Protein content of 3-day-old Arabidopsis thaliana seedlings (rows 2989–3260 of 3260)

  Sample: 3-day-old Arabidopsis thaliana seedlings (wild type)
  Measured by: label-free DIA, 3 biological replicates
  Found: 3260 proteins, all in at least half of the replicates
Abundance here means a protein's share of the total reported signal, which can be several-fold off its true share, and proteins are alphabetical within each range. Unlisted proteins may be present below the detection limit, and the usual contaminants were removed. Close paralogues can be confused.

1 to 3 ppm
gene	accession	name
5FCL	Q8L539	5-formyltetrahydrofolate cyclo-ligase, mitochondrial
AAAS	Q8GWR1	Aladin
AAO2	Q7G192	Indole-3-acetaldehyde oxidase
ABCB18	Q9LSJ5	ABC transporter B family member 18
ABCC4	Q7DM58	ABC transporter C family member 4
ABCG7	Q9ZU35	ABC transporter G family member 7
AGD6	Q9M354	Probable ADP-ribosylation factor GTPase-activating protein AGD6
AHP3	Q9SAZ5	Histidine-containing phosphotransfer protein 3
AIR12	Q94BT2	Auxin-induced in root cultures protein 12
ARAC4/ARAC5	Q38919	Rac-like GTP-binding protein ARAC4
ARR1	Q940D0	Two-component response regulator ARR1
At1g01970	Q9LPC4	Pentatricopeptide repeat-containing protein At1g01970
At1g04970	Q9MAU5	Putative BPI/LBP family protein At1g04970
At1g05150	O23052	Uncharacterized TPR repeat-containing protein At1g05150
At1g05350	O23034	Ubiquitin-like modifier-activating enzyme 5
At1g07040	Q9LMJ7	2-oxoadipate dioxygenase/decarboxylase, chloroplastic
At1g07830	AT1G07830	Large ribosomal subunit protein uL29m
AT1G09850.1	AT1G09850.1	
At1g10580	AT1G10580	Pre-mRNA-processing factor 17
At1g14650	Q8RXF1	Probable splicing factor 3A subunit 1
At1g15730	AT1G15730	At1g15730/F7H2_7
At1g15860	AT1G15860	Defective in cullin neddylation protein
At1g16770	AT1G16770	Uncharacterized protein
At1g19880	AT1G19880	Regulator of chromosome condensation (RCC1) family protein
At1g20760	AT1G20760	Uncharacterized protein At1g20760
At1g21350	AT1G21350	At1g21350
At1g24610	AT1G24610	(thale cress) hypothetical protein
AT1G25570.1	AT1G25570.1	
At1g27752	AT1G27752	Ubiquitin system component Cue protein
At1g28580	Q9FXJ2	GDSL esterase/lipase At1g28580
At1g29470	Q6NPR7	Probable methyltransferase PMT24
At1g33810	AT1G33810	Uncharacterized protein
At1g36320	AT1G36320	Uncharacterized protein
At1g44820	AT1G44820	At1g44820
At1g53760	AT1G53760	(thale cress) hypothetical protein
At1g60080	AT1G60080	Ribosomal RNA-processing protein 43
At1g61730	Q9SYA9	Probable transcription factor At1g61730
At1g71790	Q9M9G7	F-actin-capping protein subunit beta
At1g72340	AT1G72340	Translation initiation factor eIF2B subunit alpha
At1g74320	Q8L518	Probable choline kinase 2
At1g77060	O49290	Carboxyvinyl-carboxyphosphonate phosphorylmutase, chloroplastic
At2g18940	O64624	Pentatricopeptide repeat-containing protein At2g18940, chloroplastic
At2g19870	AT2G19870	rRNA methyltransferase 1, mitochondrial
At2g20020	Q9SL79	CRS2-associated factor 1, chloroplastic
At2g20690	AT2G20690	Riboflavin synthase
At2g20930	AT2G20930	AT2G20930 protein
At2g26680	AT2G26680	Expressed protein
At2g34357	AT2G34357	ARM repeat superfamily protein
At2g37990	Q9SH88	Ribosome biogenesis regulatory protein homolog
At2g40600	AT2G40600	Appr-1-p processing enzyme family protein
At2g47710	AT2G47710	Adenine nucleotide alpha hydrolases-like superfamily protein
At3g09580	AT3G09580	(thale cress) hypothetical protein
At3g15290	AT3G15290	(thale cress) hypothetical protein
At3g15680	AT3G15680	At3g15680
At3g24190	AT3G24190	AT3g24190/MUJ8_17
At3g28460	AT3G28460	Methyltransferase
At3g48380	Q9STL8	Probable Ufm1-specific protease
At3g48460	Q9STM6	GDSL esterase/lipase At3g48460
At3g51050	AT3G51050	FG-GAP repeat-containing protein
At3g54760	AT3G54760	Dentin sialophosphoprotein-like protein
At3g55430	AT3G55430	glucan endo-1,3-beta-D-glucosidase
At3g62110	AT3G62110	AT3g62110
At4g00750	Q9ZPH9	Probable methyltransferase PMT15
At4g01130	Q9M153	GDSL esterase/lipase At4g01130
At4g01210	AT4G01210	Uncharacterized protein AT4g01210
At4g01560	AT4G01560	MEE49
At4g02480	AT4G02480	Uncharacterized protein At4g02480
At4g16260	Q8VZJ2	Probable glucan endo-1,3-beta-glucosidase At4g16260
At4g16380	AT4G16380	Heavy metal transport/detoxification superfamily protein
At4g22690	AT4G22690	Putative cytochrome P450 protein
At4g24270	AT4G24270	RRM domain-containing protein
At4g24330	AT4G24330	At4g24330
At4g24780	Q9C5M8	Probable pectate lyase 18
At4g38225	AT4G38225	Glycerol kinase
At4g38370	AT4G38370	Phosphoglycerate mutase family protein
At5g04520	AT5G04520	3-oxoacyl-[acyl-carrier-protein] synthase-like protein
At5g06110	AT5G06110	Cell division related protein-like
At5g07870	AT5G07870	HXXXD-type acyl-transferase family protein
At5g08400	AT5G08400	Uncharacterized protein
At5g11810	AT5G11810	Uncharacterized protein
At5g12940	AT5G12940	Leucine-rich repeat-containing N-terminal plant-type domain-containing protein
At5g22480	AT5G22480	Zinc finger ZPR1-type domain-containing protein
At5g22620	Q9FNJ9	Probable 2-carboxy-D-arabinitol-1-phosphatase
At5g23920	AT5G23920	DUF7733 domain-containing protein
At5g24840	Q8GXB7	tRNA (guanine-N(7)-)-methyltransferase
At5g27970	AT5G27970	ARM repeat superfamily protein
AT5G42070.1	AT5G42070.1	
AT5G42150.1	AT5G42150.1	
At5g42250	Q9FH04	Alcohol dehydrogenase-like 7
At5g59480	AT5G59480	Putative ripening-related protein-like
At5g60460	AT5G60460	Protein transport protein Sec61 subunit beta
At5g62140	AT5G62140	Uncharacterized protein At5g62140
At5g67220	AT5G67220	tRNA-dihydrouridine(16/17) synthase [NAD(P)(+)]
ATHX	Q8LD49	Thioredoxin X, chloroplastic
BGLU26	O64883	Beta-glucosidase 26, peroxisomal
BIG	Q9SRU2	Auxin transport protein BIG
BSL1	Q8L7U5	Serine/threonine-protein phosphatase BSL1
CAD5	O49482	Cinnamyl alcohol dehydrogenase 5
CAR7	Q9SSL1	Protein C2-DOMAIN ABA-RELATED 7
CBSDUF1	Q67XQ0	DUF21 domain-containing protein At4g14240
CCH	O82089	Copper transport protein CCH
CHL	Q9STS7	Chloroplastic lipocalin
CHUP1	Q9LI74	Protein CHUP1, chloroplastic
COG3	F4HQ84	Conserved oligomeric Golgi complex subunit 3
CRS2B	Q9LF14	Chloroplastic group IIB intron splicing facilitator CRS2-B, chloroplastic
CRTISO	Q9M9Y8	Prolycopene isomerase, chloroplastic
CSLB4	O80891	Cellulose synthase-like protein B4
CSN7	Q94JU3	COP9 signalosome complex subunit 7
CUL3A	Q9ZVH4	Cullin-3A
CYCLASE2	Q94JT5	Cyclase-like protein 2
CYP26-2	F4HTT6	Peptidyl-prolyl cis-trans isomerase CYP26-2, chloroplastic
CYP71B5	O65784	Cytochrome P450 71B5
DDB1B	O49552	DNA damage-binding protein 1b
DRT101	P57750	Phosphoacetylglucosamine mutase
DSK2A	Q9SII9	Ubiquitin domain-containing protein DSK2a
ECH2	Q8VYI3	Enoyl-CoA hydratase 2, peroxisomal
EFTS	Q5XF75	Elongation factor Ts, mitochondrial
EGY1	Q949Y5	Probable zinc metalloprotease EGY1, chloroplastic
ERF1-1	Q39097	Eukaryotic peptide chain release factor subunit 1-1
EXPA3	O80932	Expansin-A3
FEY	F4JJR8	Dehydrogenase/reductase SDR family member FEY
FHY3	Q9LIE5	Protein FAR-RED ELONGATED HYPOCOTYL 3
FKBP20-2	Q0WRJ7	Peptidyl-prolyl cis-trans isomerase FKBP20-2, chloroplastic
GASA1	P46689	Gibberellin-regulated protein 1
GLP4	P94014	Germin-like protein subfamily 2 member 1
GLTP1	O22797	Glycolipid transfer protein 1
GN	Q42510	ARF guanine-nucleotide exchange factor GNOM
HAT	Q9M2N5	Zinc finger BED domain-containing protein DAYSLEEPER
HLB1	Q9FHY8	Protein HLB1
HXK2	P93834	Hexokinase-2
ICP55	F4HZG9	Intermediate cleaving peptidase 55, mitochondrial
ILR1	P54968	IAA-amino acid hydrolase ILR1
ISA1	O04196	Isoamylase 1, chloroplastic
ITPK4	O80568	Inositol 1,3,4-trisphosphate 5/6-kinase 4
JAL36	Q9LIF8	Jacalin-related lectin 36
JAL41	Q9FGC5	Jacalin-related lectin 41
KIN11	P92958	SNF1-related protein kinase catalytic subunit alpha KIN11
KIN14A	Q9LX99	Kinesin-like protein KIN-14A
KTI4	Q8RXD5	Kunitz trypsin inhibitor 4
LRR-RLK	C0LGN2	Probable leucine-rich repeat receptor-like serine/threonine-protein kinase At3g14840
MIND1	Q9MBA2	Septum site-determining protein minD homolog, chloroplastic
MOR1	Q94FN2	Protein MOR1
MOS14	Q8GUL2	Transportin MOS14
MTP1	Q9ZT63	Metal tolerance protein 1
MURE	F4I3P9	UDP-N-acetylmuramoyl-L-alanyl-D-glutamate--2,6-diaminopimelate ligase MurE homolog, chloroplastic
NAA25	F4KEY9	N-terminal acetyltransferase B complex auxiliary subunit NAA25
NANA	Q9LTW4	Aspartic proteinase NANA, chloroplast
NOF1	Q8H1E7	Protein NUCLEOLAR FACTOR 1
NPSN13	Q9LRP1	Novel plant SNARE 13
NUG2	Q9C923	Nuclear/nucleolar GTPase 2
OVA1	Q9M2T9	Methionine--tRNA ligase, chloroplastic/mitochondrial
PANK2	Q8L5Y9	Pantothenate kinase 2
PDS5C	Q8GUP3	Sister chromatid cohesion protein PDS5 homolog C
PERK1	Q9LV48	Proline-rich receptor-like protein kinase PERK1
PEX1	Q9FNP1	Peroxisomal ATPase PEX1
PEX11A	Q9FZF1	Peroxisomal membrane protein 11A
PFK4	Q9FKG3	ATP-dependent 6-phosphofructokinase 4, chloroplastic
PGDH3	Q9LT69	D-3-phosphoglycerate dehydrogenase 3, chloroplastic
PGLP2	Q8GWU0	Phosphoglycolate phosphatase 2
PIR	Q5S2C3	Protein PIR
PLP1	O23179	Patatin-like protein 1
PMI1	Q9C8E6	Protein PLASTID MOVEMENT IMPAIRED 1
PMK	Q9C6T1	Phosphomevalonate kinase, peroxisomal
PPD6	Q9LXX5	PsbP domain-containing protein 6, chloroplastic
PRORP1	Q66GI4	Proteinaceous RNase P 1, chloroplastic/mitochondrial
PRS3	Q93Z66	Ribose-phosphate pyrophosphokinase 3, chloroplastic
PUMPKIN	Q9LSA9	Uridylate kinase PUMPKIN, chloroplastic
PUR7	P38025	Phosphoribosylaminoimidazole-succinocarboxamide synthase, chloroplastic
QUA2	Q9C9Q8	Probable pectin methyltransferase QUA2
RBR1	Q9LKZ3	Retinoblastoma-related protein 1
REP	Q8LLD4	Rab escort protein 1
RFC5	Q9CAQ8	Replication factor C subunit 5
RFS2	Q94A08	Probable galactinol--sucrose galactosyltransferase 2
RGGB	O23593	RGG repeats nuclear RNA binding protein B
RH10	Q8GY84	DEAD-box ATP-dependent RNA helicase 10
RH9	Q9LUW6	DEAD-box ATP-dependent RNA helicase 9, mitochondrial
RLPH2	Q9SR62	Tyrosine-protein phosphatase RLPH2
RPN3B	Q9LQR8	26S proteasome non-ATPase regulatory subunit 3 homolog B
RTNLB6	Q6DBN4	Reticulon-like protein B6
RTNLB9	Q9LJQ5	Reticulon-like protein B9
SAC8	Q96328	Phosphoinositide phosphatase SAC8
SAT3	Q39218	Serine acetyltransferase 3, mitochondrial
SCPL24	Q9M099	Serine carboxypeptidase 24
SCPL42	Q9FH05	Serine carboxypeptidase-like 42
SCPL7	Q9SQX6	Serine carboxypeptidase-like 7
SE	Q9ZVD0	Serrate RNA effector molecule
SEC23E	Q9LUG1	Protein transport protein SEC23 E
SERGT1	Q8VYF9	Peptidyl serine alpha-galactosyltransferase
SMT3	Q94JS4	24-methylenesterol C-methyltransferase 3
SPK1	Q8SAB7	Guanine nucleotide exchange factor SPIKE 1
SPMS	Q94BN2	Spermine synthase
STR16	Q39129	Thiosulfate sulfurtransferase 16, chloroplastic
TGD4	Q9M903	Protein TRIGALACTOSYLDIACYLGLYCEROL 4, chloroplastic
TOL3	Q9LPL6	TOM1-like protein 3
TOL4	Q6NQK0	TOM1-like protein 4
UBA2C	Q9LKA4	UBP1-associated protein 2C
UGT73B4	Q7Y232	UDP-glycosyltransferase 73B4
VCL1	Q93VQ0	Protein VACUOLELESS1
VPS36	Q9FF81	Vacuolar protein sorting-associated protein 36
VPS53	Q0WQF4	Vacuolar protein sorting-associated protein 53 A
ycf2-A	P56786	Protein Ycf2
ZFWD2	Q9FNZ1	Zinc finger CCCH domain-containing protein 63

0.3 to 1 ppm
gene_name	accession	description
ADS3	Q949X0	Palmitoyl-monogalactosyldiacylglycerol delta-7 desaturase, chloroplastic
At1g04680	Q940Q1	Probable pectate lyase 1
At1g18060	AT1G18060	Uncharacterized protein
At1g22800	O80543	Putative methyltransferase At1g22800, mitochondrial
At1g27030	AT1G27030	2-oxoadipate dioxygenase/decarboxylase
At1g27190	O04567	Probable inactive receptor kinase At1g27190
At1g71850	AT1G71850	F14O23.23 protein
At1g72640	AT1G72640	At1g72640
At2g24420	AT2G24420	AT2G24420 protein
At2g41380	AT2G41380	(thale cress) hypothetical protein
At3g07180	AT3G07180	GPI transamidase component PIG-S-like protein
At3g07570	Q0WRW8	Cytochrome b561 and DOMON domain-containing protein At3g07570
At3g19870	AT3G19870	AP-5 complex subunit beta-like protein
At3g19990	AT3G19990	Uncharacterized protein At3g19990
At4g01870	AT4G01870	TolB protein-like protein
At4g08520	Q8H1F4	Coatomer subunit zeta-3
At4g09750	AT4G09750	NAD(P)-binding Rossmann-fold superfamily protein
At4g14930	AT4G14930	(thale cress) hypothetical protein
At4g23500	AT4G23500	Pectin lyase-like superfamily protein
At4g36750	O23207	Probable NAD(P)H dehydrogenase (quinone) FQR1-like 2
At5g03430	AT5G03430	FAD synthase
At5g04440	AT5G04440	(thale cress) hypothetical protein
At5g10460	AT5G10460	At5g10460
AT5G11720.1	AT5G11720.1	
At5g22020	AT5G22020	At5g22020
At5g58800	Q9LUX9	Probable NAD(P)H dehydrogenase (quinone) FQR1-like 3
CALS9	Q9SFU6	Callose synthase 9
CATHB2	Q93VC9	Cathepsin B-like protease 2
CIA1	O80990	Protein CIA1
EIF4G	Q76E23	Eukaryotic translation initiation factor 4G
FTSH9	Q9FIM2	ATP-dependent zinc metalloprotease FTSH 9, chloroplastic
GB210	F4KHD8	Nuclear pore complex protein GP210
GNL1	Q9FLY5	ARF guanine-nucleotide exchange factor GNL1
GPX1	P52032	Phospholipid hydroperoxide glutathione peroxidase 1, chloroplastic
GSL-OH	Q9SKK4	Probable 2-oxoacid dependent dioxygenase
HPAT1	Q8W4E6	Hydroxyproline O-arabinosyltransferase 1
HPCA1	Q8GZ99	Leucine-rich repeat receptor protein kinase HPCA1
HRD3A	Q9LM25	ERAD-associated E3 ubiquitin-protein ligase component HRD3A
IPUT1	Q8GWB7	Inositol phosphorylceramide glucuronosyltransferase 1
ISA3	Q9M0S5	Isoamylase 3, chloroplastic
JAR1	Q9SKE2	Jasmonoyl--L-amino acid synthetase JAR1
LAC3	Q56YT0	Laccase-3
MED23	F4I4P3	Mediator of RNA polymerase II transcription subunit 23
MES10	Q8S9K8	Methylesterase 10
MRL7L	Q9SKB6	Thioredoxin-like fold domain-containing protein MRL7L, chloroplastic
MSRB1	Q9C8M2	Peptide methionine sulfoxide reductase B1, chloroplastic
NIFU1	Q93W77	NifU-like protein 1, chloroplastic
NUP85	Q8RXH2	Nuclear pore complex protein NUP85
NUP93A	O22224	Nuclear pore complex protein NUP93A
PDC1	O82647	Pyruvate decarboxylase 1
PER30	Q9LSY7	Peroxidase 30
PIN3	Q9S7Z8	Auxin efflux carrier component 3
PTI11	Q8H1G6	PTI1-like tyrosine-protein kinase 1
RFC3	Q8VXX4	Replication factor C subunit 3
RH30	Q8W4R3	DEAD-box ATP-dependent RNA helicase 30
S-ACP-DES6	Q84VY3	Stearoyl-[acyl-carrier-protein] 9-desaturase 6, chloroplastic
SRC2	O04023	Protein SRC2 homolog
TIM17-2	Q9SP35	Mitochondrial import inner membrane translocase subunit TIM17-2
TMK4	Q9LK43	Receptor-like kinase TMK4
TTL	Q9LVM5	Uric acid degradation bifunctional protein TTL
UGT73C6/UGT73C5	Q9ZQ95	UDP-glycosyltransferase 73C6
UGT76C1	Q9FI99	UDP-glycosyltransferase 76C1
UGT87A1	O64732	UDP-glycosyltransferase 87A1

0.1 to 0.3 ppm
gene	protein_id	protein
At5g06350	AT5G06350	TEX10-like TPR repeats domain-containing protein
COG6	Q6NMI3	Conserved oligomeric Golgi complex subunit 6
CPK11/CPK4	Q39016	Calcium-dependent protein kinase 11
CPK21	Q9ZSA2	Calcium-dependent protein kinase 21
DCI1	Q9FHR8	Delta(3,5)-Delta(2,4)-dienoyl-CoA isomerase, peroxisomal
PME17	O22149	Probable pectinesterase/pectinesterase inhibitor 17
STA1	Q9ZT71	Protein STABILIZED1